# At5g58200 Phosphoesterase in Arabidopsis thaliana [AT5G58200]

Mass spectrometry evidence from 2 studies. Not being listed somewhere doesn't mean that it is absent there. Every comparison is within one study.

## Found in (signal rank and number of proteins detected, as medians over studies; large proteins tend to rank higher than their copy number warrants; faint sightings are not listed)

- seedling | no. 4100 of 5800 (1 study)

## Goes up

- nitrogen starvation vs control with nitrogen, in atg5 knockout [Arabidopsis thaliana plants]: 1.5-fold (n=4)
- nitrogen starvation vs control with nitrogen, in atg7 knockout [Arabidopsis thaliana plants]: 2.1-fold (n=4)